== NAE 16:2 ==

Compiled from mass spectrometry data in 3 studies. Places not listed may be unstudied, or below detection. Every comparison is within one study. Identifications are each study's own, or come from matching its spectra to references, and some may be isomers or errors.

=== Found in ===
- blood serum (Mus musculus) [1 study]
- liver (Mus musculus) [1 study]
- brain (Mus musculus) [1 study]
- blood plasma (Rattus norvegicus) [1 study]